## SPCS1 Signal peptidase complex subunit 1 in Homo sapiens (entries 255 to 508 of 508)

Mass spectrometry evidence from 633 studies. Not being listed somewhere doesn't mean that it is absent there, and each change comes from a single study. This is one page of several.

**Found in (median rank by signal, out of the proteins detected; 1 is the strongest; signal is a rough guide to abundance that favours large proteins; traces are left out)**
urinary bladder | rank 2200 of 4600 (1 study)
KM12L4a cells | rank 2500 of 5600 (1 study)
peripheral blood mononuclear cells | rank 2600 of 6500 (2 studies, 1500 to 3800)
SUM159PT cells | rank 2400 of 5500 (3 studies, 550 to 4300)
thymus | rank 1800 of 3100 (1 study)
WPMY-1 cells | rank 1800 of 3100 (1 study)
A549-ACE2 cells | rank 2500 of 5700 (3 studies, 1900 to 4300)
mitral valve | rank 1800 of 3000 (1 study)
N/TERT keratinocytes | rank 2300 of 4700 (1 study)
frontal lobe | rank 1800 of 3000 (1 study)
CD3+ T cells | rank 1900 of 3100 (1 study)
blood neutrophils | rank 2000 of 3500 (8 studies, middle half 1400 to 2100)
MV4-11 cells | rank 2100 of 4100 (2 studies, 1700 to 2600)
kidney tubular epithelial cells | rank 3200 of 9200 (1 study)
SK-N-BE(2) cells (Homo sapiens with Human alphaherpesvirus 3) | rank 2500 of 5600 (1 study)
skull | rank 2400 of 5100 (1 study)
2102Ep cells | rank 1900 of 3200 (1 study)
naive T cells | rank 2500 of 5400 (1 study)
RKO cells | rank 2700 of 6500 (4 studies, 2300 to 3900)
stem cell-derived cerebral organoids | rank 2600 of 5600 (1 study)
Caki-1 cells | rank 2000 of 3400 (1 study)
RD cells | rank 3000 of 7700 (2 studies, 1400 to 4700)
KG-1a cells | rank 2700 of 6000 (1 study)
GP2d cells | rank 2900 of 6700 (1 study)
iPSC-derived myoblasts | rank 2700 of 5700 (1 study)
SK-N-BE(2) cells | rank 2600 of 5600 (1 study)
peripheral blood leukocytes | rank 2300 of 4100 (1 study)
A673 cells | rank 2700 of 5900 (2 studies, 2500 to 3000)
glioblastoma cells | rank 2900 of 6800 (4 studies, 1400 to 5000)
enteroids | rank 2800 of 6300 (1 study)
RPE-1 cells | rank 2400 of 4600 (1 study)
Ewing sarcoma cells | rank 3100 of 7300 (1 study)
BeWo b30 cells | rank 2300 of 4000 (1 study)
TT cells | rank 3300 of 8100 (1 study)
Kasumi-1 cells | rank 2800 of 5900 (1 study)
OCI-AML3 cells | rank 2600 of 5100 (2 studies, 1700 to 3400)
heart | rank 2400 of 4200 (1 study)
SU.86.86 cells | rank 3200 of 7900 (1 study)
U-87 MG cells | rank 2600 of 4900 (2 studies, 1600 to 3500)
MIA PaCa-2 cells | rank 2900 of 6100 (7 studies, 1200 to 4200)
bronchial epithelial cells (Homo sapiens with Severe acute respiratory syndrome coronavirus 2) | rank 2700 of 5400 (1 study)
SET-2 cells | rank 2800 of 5900 (1 study)
Panc-1 cells | rank 2800 of 5900 (3 studies, 1900 to 3700)
MM6 cells | rank 2900 of 5900 (1 study)
KYSE-270 cells | rank 3400 of 8300 (1 study)
bronchial epithelial cells (Homo sapiens with Severe acute respiratory syndrome-related coronavirus) | rank 2800 of 5400 (1 study)
organotypic epidermis | rank 3100 of 6700 (1 study)
cortical organoids | rank 2600 of 4800 (1 study)
ML-2 cells | rank 2900 of 5800 (1 study)
CCRF-CEM cells | rank 2300 of 3600 (1 study)
HEK293 Flp-In cells | rank 3500 of 8400 (1 study)
SD-1 cells | rank 2900 of 5700 (1 study)
TIG-3 cells | rank 3100 of 6700 (1 study)
THP-1 cells (Homo sapiens with Semliki Forest virus) | rank 2700 of 4900 (1 study)
HPAC cells | rank 2500 of 4300 (2 studies, 1200 to 3800)
iPSC-derived cortical neurons | rank 2800 of 5500 (2 studies, 2700 to 3000)
A549 cells (Homo sapiens with Influenza A virus) | rank 3600 of 8600 (3 studies, 3100 to 6000)
WaGa cells (Homo sapiens with Merkel cell polyomavirus) | rank 2400 of 4000 (1 study)
embryoid bodies | rank 2700 of 4700 (1 study)
KMS-34 cells | rank 2700 of 4700 (1 study)
OCI-AML2 cells | rank 3100 of 6100 (1 study)
VCaP cells | rank 3100 of 6300 (2 studies, 2800 to 3500)
lung adenocarcinoma cells | rank 3300 of 7100 (2 studies, 3200 to 3500)
bone marrow mesenchymal stem cells | rank 3000 of 5500 (2 studies, 2100 to 3800)
bronchial epithelial cells | rank 2900 of 5500 (1 study)
KG-1 cells | rank 3100 of 6000 (1 study)
BT-20 cells | rank 3600 of 8100 (1 study)
U937 cells | rank 3000 of 5400 (4 studies, 2100 to 4700)
OCI-AML5 cells | rank 3100 of 5900 (1 study)
acute myeloid leukemia cells | rank 2700 of 4300 (1 study)
vertebra | rank 3100 of 5700 (1 study)
medulloblastoma | rank 3500 of 7200 (1 study)
femoral artery | rank 2500 of 3600 (1 study)
HCT-15 cells | rank 3200 of 5900 (2 studies, 1900 to 4400)
lung microvascular endothelial cells | rank 2800 of 4600 (1 study)
cervical squamous cell carcinoma cells | rank 3300 of 6300 (1 study)
tumor pericytes | rank 3100 of 5600 (1 study)
DKFZ-BT40 cells | rank 3100 of 5600 (1 study)
pelvis | rank 3100 of 5400 (1 study)
urothelial cells (Homo sapiens with BK polyomavirus) | rank 3600 of 7500 (1 study)
craniopharyngioma | rank 2500 of 3600 (1 study)
MUTZ-3 cells | rank 2700 of 4200 (1 study)
skin-derived mast cells | rank 2700 of 4100 (1 study)
ovarian clear cell carcinoma cells | rank 3300 of 6100 (1 study)
iPSC-derived astrocytes (Homo sapiens with JC polyomavirus) | rank 3700 of 7600 (1 study)
pelvis bone marrow | rank 3200 of 5500 (1 study)
SIG-M5 cells | rank 3300 of 5800 (1 study)
osteoblasts | rank 3600 of 7100 (1 study)
DAOY cells | rank 3600 of 7000 (1 study)
SW620 cells | rank 3700 of 7200 (2 studies, 2500 to 4900)
OECM-1 cells | rank 3600 of 6700 (1 study)
urothelial cells | rank 3800 of 7500 (1 study)
ME-1 cells | rank 3400 of 5800 (1 study)
SKM-1 cells | rank 3400 of 6000 (1 study)
OE33 cells | rank 3300 of 5500 (1 study)
aortic smooth muscle cells | rank 3300 of 5300 (1 study)
N/TERT-1 keratinocytes | rank 3800 of 6900 (1 study)
renal proximal tubular epithelial cells | rank 4000 of 7500 (1 study)
NT2-D1 cells | rank 3200 of 4800 (1 study)
renal proximal tubular epithelial cells (Homo sapiens with BK polyomavirus) | rank 4000 of 7500 (1 study)
T-ALL cells | rank 4100 of 7500 (1 study)
TEX cells | rank 4000 of 6800 (1 study)
MEL202 R625G-DEG cells | rank 4300 of 7900 (1 study)
intestinal epithelial cell monolayers | rank 3600 of 5500 (1 study)
fibroblasts (Homo sapiens with human cytomegalovirus) | rank 4000 of 6600 (1 study)
RC-K8 cells | rank 4400 of 7800 (1 study)
Huh7 cells (Homo sapiens with SARS coronavirus) | rank 4000 of 6500 (1 study)
BE(2)-C cells | rank 4300 of 7400 (1 study)
iPSC-derived neuronal cells | rank 4500 of 7600 (1 study)
iPSC-derived retinal pigment epithelium | rank 4400 of 7600 (1 study)
KBM-7 cells | rank 4500 of 7500 (1 study)
osteosarcoma cells | rank 4300 of 7100 (1 study)
SNU-C5 cells (Homo sapiens with Escherichia coli) | rank 4900 of 9100 (1 study)
EOL-1 cells | rank 3900 of 5900 (1 study)
giant cell tumor of bone cells | rank 4400 of 7000 (1 study)
retinal pigment epithelium | rank 4400 of 7100 (1 study)
SNU-C5 cells | rank 4700 of 8000 (1 study)
MCF7 and T47D cells | rank 4600 of 7400 (1 study)
QBI-293 cells | rank 4600 of 7000 (1 study)
NALM-6 cells | rank 4900 of 8100 (1 study)
metastatic pancreatic ductal adenocarcinoma tumor | rank 4700 of 7000 (1 study)
prefrontal cortex | rank 5200 of 8500 (1 study)
iPSC-derived neural cells | rank 5200 of 8300 (1 study)
NCI-H1568 cells | rank 4900 of 7200 (1 study)
Mast97 cells | rank 5500 of 8700 (1 study)
melanoma | rank 5100 of 7300 (1 study)
MAST109 cells | rank 5700 of 8700 (1 study)
COR-L24 cells | rank 5700 of 8500 (1 study)

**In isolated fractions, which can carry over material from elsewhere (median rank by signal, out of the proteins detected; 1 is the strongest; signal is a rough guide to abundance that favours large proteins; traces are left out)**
SH-SY5Y cells, plasma membrane | rank 55 of 4600 (1 study)
neuroblastoma xenograft, plasma membrane | rank 64 of 4300 (1 study)
Kelly cells, plasma membrane | rank 68 of 3400 (1 study)
SK-N-AS cells, plasma membrane | rank 87 of 4400 (1 study)
NBL-S cells, plasma membrane | rank 99 of 4800 (1 study)
NGP cells, plasma membrane | rank 110 of 5500 (1 study)
SK-N-BE(2)-C cells, plasma membrane | rank 100 of 4900 (1 study)
NLF cells, plasma membrane | rank 100 of 4300 (1 study)
NB-EBC1 cells, plasma membrane | rank 110 of 5000 (1 study)
IMR-5 cells, plasma membrane | rank 130 of 4500 (1 study)
myeloma plasma cells, cell surface | rank 90 of 2000 (1 study)
SHEP21N cells, membranes | rank 190 of 3200 (1 study)
ARPE-19 cells, late endosomes | rank 190 of 2400 (1 study)
HEK293F cells, microsomes | rank 240 of 3500 (1 study)
THP-1 macrophages, lipid droplets | rank 230 of 1600 (1 study)
ARPE-19 cells, early endosomes | rank 310 of 2600 (1 study)
16HBE14o- cells, microvesicles | rank 400 of 3800 (1 study)
induced pluripotent stem cells, mitochondria-enriched membranes | rank 380 of 3300 (1 study)
BEAS-2B cells, nucleus | rank 440 of 3600 (1 study)
umbilical vein endothelial cells, mitochondria | rank 510 of 2900 (1 study)
HAP1 cells, mitochondria | rank 540 of 2700 (1 study)
lung, extracellular vesicles | rank 470 of 1800 (1 study)
BEAS-2B cells, cytoplasm | rank 680 of 3800 (1 study)
fibroblasts, mitochondria-enriched membranes | rank 720 of 3100 (1 study)
HEK293T cells, mitochondria | rank 700 of 2900 (1 study)
16HBE14o- cells, microvesicles (Homo sapiens with Mycobacteroides abscessus) | rank 960 of 4500 (1 study)
IMR-90 cells, soluble fraction | rank 1300 of 7100 (1 study)
kidney organoids, cellular fraction | rank 1200 of 4100 (1 study)

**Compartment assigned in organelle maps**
endoplasmic reticulum | Flp-In 293 cells, MRC-5 cells, fibroblasts, liver, HEK293 cells, SGBS adipocytes, CFBE41o- cells

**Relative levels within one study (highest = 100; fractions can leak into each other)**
Kupffer cells 100, hepatocytes 69, hepatic stellate cells 41, liver sinusoidal endothelial cells 20
RKO cells 100, induced pluripotent stem cells 32, HT-29 cells 28
HL-60 cells 100, Mono-Mac-6 cells 86, NB4 cells 78, PLB-985 cells 76, down to RS4;11 cells 22
SK-MEL-3 cells 100, RPMI-7951 cells 83, SH-4 cells 59, G-361 cells 58, down to A375 cells 30
Kasumi-10 cells 100, TALL-104 cells 91, COG-LL-356h cells 81, CCRF-SB cells 77, down to BE-13 cells 51
SU.86.86 cells 100, TT cells 96, KYSE-270 cells 70, COR-L24 cells 24
foreskin fibroblasts 100, embryonic stem cells 58, 2102Ep cells 34
stromal vascular fraction 100, adipocytes 44, white adipose tissue 28
PLC/PRF/5 cells 100, HLF cells 67, Huh7 cells 67, HLE cells 67, down to SNU-182 cells 32
PLC/PRF/5 cells 100, Huh7 cells 67, HLF cells 67, HLE cells 67, down to PH5CM-LTb1 cells 17
astrocytes 100, GIN28 cells 59, GIN8 cells 47, GIN31 cells 26
fractions of HEK293T cells: REEP5-positive ER membrane vesicles 100, microsomes 13, whole 9
fractions of MDA-MB-231 cells: large extracellular vesicles 100, motile vesicles 86, blebbisomes 79, small extracellular vesicles 3

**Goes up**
PTGES3 CRISPRi knockdown vs control sgRNA, in human 22Rv1 prostate cancer cells expressing CRISPRi: 1.8x (n=3)
auranofin vs untreated control, in human A375 melanoma cells: 1.6x (n=3)
Crohn's disease affected area vs control, in ascending colon biopsies from pediatric patients: 2.3x (n=32)
ulcerative colitis affected area vs control, in ascending colon biopsies from pediatric patients: 2.7x (n=30)
osteogenic induction for 14 days vs growth medium (day 0), mock control cells, in human ASC/TERT1 adipose-derived mesenchymal stem cells carrying an empty vector: 1.9x (n=3)
Torin plus ATR inhibitor vs Torin alone, in cultured human cells (FamC set): 1.5x (n=4)
HSV-1 infection 36 h vs 0 h, in human gingival fibroblasts cultured in vitro: 1.7x (n=3)
HSV-1 infection 48 h vs 0 h, in human gingival fibroblasts cultured in vitro: 1.8x (n=3)
HSV-1 infection 72 h vs 0 h, in human gingival fibroblasts cultured in vitro: 1.6x (n=3)
CB039 (24 h) vs DMSO, in human HCT-116 colon cancer cells: 1.5x (n=4)
MG132 vs DMSO in complete medium, in human HEK293T cells: 2.9x (n=4)
MG132 vs DMSO in cysteine-free medium, in human HEK293T cells: 3.9x (n=4)
narciclasine (24 h) vs DMSO, in human HMC3 microglial cells: 1.5x (n=3)
ulcer edge vs paired non-involved tissue, in ileal biopsies from patients with Crohn's disease: 1.8x (n=8)
day 7 vs day 0 of differentiation, in human imBMEP-A immortalized bone marrow erythroid progenitor cells: 1.9x (n=8)
Inflachromene (5 days) vs untreated, in proliferative early-passage human IMR90 lung fibroblasts: 2x (n=3)
FAM134A/B/C, TEX264 and CCPG1 quintuple knockout vs wild type, in day-12 induced neurons derived from human H9 embryonic stem cells: 1.3x (n=3)
aneurysm tissue without thrombus vs control aorta, in infrarenal abdominal aorta tissue from human adults: 3.4x (n=5)
day 17 of differentiation vs day 0, in human induced pluripotent stem cells differentiated into keratinocytes in culture: 2.1x (n=5)
10 nM R1881 vs ethanol vehicle, in human LNCaP cells grown in charcoal-stripped serum medium: 1.8x (n=3)
lung tumor vs normal tumor-adjacent tissue, in lung tissue of non-small cell lung cancer patients: 2x (n=25)
DOT1L inhibitor plus EZH2 inhibitor vs DMSO, in human OCI-Ly18 diffuse large B cell lymphoma cells: 2.2x (n=4)
day 59 duct-like organoids vs day 13 pancreatic progenitors, in pancreatic cells differentiated in vitro from human embryonic stem cell line HUES8: 1.4x (n=3)
retinoic acid in 10% FBS for 6 days vs undifferentiated, in human SH-SY5Y neuroblastoma cells: 2.6x (n=3)
retinoic acid then retinoic acid plus TPA in 10% FBS for 6 days vs undifferentiated, in human SH-SY5Y neuroblastoma cells: 1.6x (n=3)
500 nM decitabine vs untreated, in human SKOV3-IP1 ovarian cancer cells: 1.5x (n=3)
MZ1-resistant vs parental, in human SUM159 breast cancer cells: 1.5x (n=4)
temozolomide for 6 days vs untreated, in human U251 glioblastoma cells under continuous temozolomide treatment: 1.8x (n=5)
temozolomide for 10 days vs untreated, in human U251 glioblastoma cells under continuous temozolomide treatment: 1.5x (n=5)
1 nM R1881 for 28 h vs DMSO, in human VCaP prostate cancer cells after 2 days in hormone-deprived medium: 2x (n=3)

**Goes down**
metabolite adjuvants vs without adjuvants, in human BE(2)-C neuroblastoma cells: 2.5x (n=3)
metastatic triple-negative breast cancer vs healthy donors, in neutrophils isolated from fresh blood of women: 2.2x (n=10)
7 days storage vs immediate processing, citrate tube, in large extracellular vesicles isolated from blood plasma of healthy adults: quantified only in Citrate 0 d (n=3)
primary colorectal cancer tumour vs normal colon tissue, in formalin-fixed paraffin-embedded tissue from colorectal cancer patients: 1.5x (n=16)
cortical organoids (IDMA medium) vs undifferentiated iPSCs, in 10-week cortical organoids differentiated from human induced pluripotent stem cells vs human induced pluripotent stem cells (UCLiOO017-A-1 line): quantified only in iPSC (n=3)
Torin vs DMSO, in cultured human cells (FamC set): 1.4x (n=4)
FBL knockdown vs scrambled control, 96 h, in cultured human cells: 1.4x (n=3)
neoplastic parenchyma vs histologically healthy acinar parenchyma, in microdissected parenchymal regions of pancreas from pancreatic ductal adenocarcinoma patients: 3x (n=9)
USP18 knockout vs wild type, both treated with IFN, in human HAP1 cells: 1.6x (n=3)
day 1 vs day 0 of neuronal differentiation, in H9 human embryonic stem cells differentiating into induced neurons by NGN2 induction: 1.3x (n=2)
day 4 vs day 0 of neuronal differentiation, in H9 human embryonic stem cells differentiating into induced neurons by NGN2 induction: 1.5x (n=2)
day 6 vs day 0 of neuronal differentiation, in H9 human embryonic stem cells differentiating into induced neurons by NGN2 induction: 1.5x (n=2)
day 8 vs day 0 of neuronal differentiation, in H9 human embryonic stem cells differentiating into induced neurons by NGN2 induction: 1.3x (n=2); this study has 2 more such comparisons
LNCaP prostate cancer cells vs benign RWPE-1 cells, both in MEM, in human LNCaP prostate cancer cells vs human RWPE-1 benign prostate epithelial cells: 1.6x (n=3)
formalin-fixed paraffin-embedded vs fresh frozen preservation, in WHO grade I meningioma tumour tissue from patients: 2x (n=8)
pomalidomide (24 h) vs DMSO, in human MM.1S multiple myeloma cells: 1.3x (n=2)
acinar cell carcinoma vs normal, in formalin-fixed paraffin-embedded pancreas tissue from people: 3.2x (n=9)
pancreatoblastoma vs normal, in formalin-fixed paraffin-embedded pancreas tissue from people: 3.3x (n=9)
pancreatic ductal adenocarcinoma vs normal, in formalin-fixed paraffin-embedded pancreas tissue from people: 7.3x (n=9)
PC3 prostate cancer cells vs benign RWPE-1 cells, both in MEM, in human PC3 prostate cancer cells vs human RWPE-1 benign prostate epithelial cells: 2.3x (n=3)
enlarged cells vs contact-inhibited cells, both in palbociclib for 6 days, in human RPE1 cells arrested in G1 with palbociclib: 1.4x (n=3)

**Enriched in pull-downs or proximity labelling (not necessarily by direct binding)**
x-alk-IAA probe with UV vs DMSO vehicle, in neutravidin pull-downs of clicked probe-labeled proteins from human epithelial cancer cells: 4.3x (n=4)
CD47 pull-down vs control vector, in anti-HA pull-downs from human glioblastoma cells: 2.8x (n=3)
ZDHHC15(Y184G) vs wild-type ZDHHC15, both labelled with 20-cPr probe, in probe-labelled, click-enriched proteins from human HEK293T cells overexpressing ZDHHC15: quantified only in Y184G mutant (n=4)
ZDHHC20(Y181G) vs wild-type ZDHHC20, both labelled with 18-Bz probe, in probe-labelled, click-enriched proteins from human HEK293T cells overexpressing ZDHHC20: quantified only in Y181G mutant (n=4)
ARL6IP1 homodimer (V1-ARL6IP1/V2-ARL6IP1) pull-down vs Venus control, in GFP-Trap pull-downs from human HEK293T cells transiently expressing split-Venus constructs: quantified only in ARL6IP1 homodimer (n=3)
ARL6IP1-FAM134B heterodimer (V1-ARL6IP1/V2-FAM134B) pull-down vs Venus control, in GFP-Trap pull-downs from human HEK293T cells transiently expressing split-Venus constructs: quantified only in Heterodimer (n=3)
Af1521 beads vs empty beads, with macrodomain 1 mutant PARP14 expressed, in Af1521 macrodomain pull-downs from human HEK293T cells expressing YFP-PARP14 vs empty control-bead pull-downs from human HEK293T cells expressing YFP-PARP14: 2.4x (n=5, technical repeats)
TOMM22-FLAG pull-down vs empty vector pull-down, both after tBu-PhoX crosslinking, in anti-FLAG pull-downs from mitochondria of human HEK293T cells: quantified only in TOMM22-FLAG crosslinked (n=5)
mEGFP-SEC22B pull-down vs mEGFP alone pull-down, in GFP-Trap pull-downs from lentivirally transduced human HUVECs: quantified only in SEC22B-GFP (n=3)
PP-2 probe (5 µM) vs null probe (20 µM), in biotin-azide Neutravidin pull-downs of photo-crosslinked probe-labelled proteins from human SJSA-1 cells: 2.4x (n=4)
probe PP-2 vs parent compound without probe, in biotin-neutravidin enrichments of photo-crosslinked, clicked proteins from human SJSA-1 osteosarcoma cells: quantified only in probe (n=4)
Env BioID vs negative control, in BioID proximity-labelled proteins from human T-REx HEK293 cells: 11x (n=4)
NS2A BioID vs negative control, in BioID proximity-labelled proteins from human T-REx HEK293 cells: 13x (n=3)
NS4A BioID vs negative control, in BioID proximity-labelled proteins from human T-REx HEK293 cells: 11x (n=4)
NS4B BioID vs negative control, in BioID proximity-labelled proteins from human T-REx HEK293 cells: 7.7x (n=4)
G3BP1-APEX vs NES-APEX pull-down, both with QUMA-1 and arsenate stress, in streptavidin pull-downs of APEX-biotinylated proteins from tetracycline-induced human U2OS cells under sodium arsenate stress: quantified only in G3BP1-APEX QUMA-1 (n=4)

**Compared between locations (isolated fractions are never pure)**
embryonal carcinoma cells vs foreskin fibroblasts, in Homo sapiens: 2.7x lower (n=3)
membrane/organelle fraction vs cytosol, resting cells, in Homo sapiens CD4+ T cells: 6.8x higher (n=3)
isolated cerebral vessels vs bulk cortical tissue, in cortical brain tissue of healthy adult humans: 15x higher (n=4)
embryonic stem cells vs foreskin fibroblasts, in Homo sapiens: 1.7x lower (n=3)
FOXJ1-positive vs FOXJ1-negative epithelium, in laser-microdissected epithelial cells from human fallopian tube lesions and high-grade serous carcinoma: 1.8x lower (n=25)
fibroblasts vs embryonic stem cells, in Homo sapiens: 1.8x higher (n=3)
plasma membrane vs crude membrane in HBMEC/ciB cells, in Homo sapiens HBMEC/ciB cells: 1.6x lower (n=3)
plasma membrane vs crude membrane in hCMEC/D3 cells, in Homo sapiens hCMEC/D3 cells: 1.6x lower (n=3)
hiPS cells vs HEK293 cells, both carrying inducible KRAB-dCas9, in Homo sapiens: 3.4x higher (n=3)
liver sinusoidal endothelial cells vs hepatocytes, in Homo sapiens: 3x lower (n=3)
low-density vs normal-density neutrophils, both after surgery, in Homo sapiens: 2.3x lower (n=4)
MoVes vs small EVs, in extracellular vesicles from human MDA-MB-231 breast cancer cells: 25x higher (n=3)
nucleus vs cytosol, in human neural stem cells: 1.8x higher (n=4)
RKO cells vs iPSCs, in Homo sapiens: 3.1x higher (n=3)
whole adipose tissue vs stromal vascular fraction, in Homo sapiens: 2.8x lower (n=7)

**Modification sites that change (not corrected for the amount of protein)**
K82 ubiquitination (diGly remnant on lysine) (Q9Y6A9): CCNF knockout vs wild type, in human SH-SY5Y cells: 1.5x higher (n=4)
S151 phosphorylation (Q9Y6A9): 30 min anti-IgM stimulation vs unstimulated, both with DMSO solvent, in human BL-2 Burkitt lymphoma cells: 1.7x higher (n=2)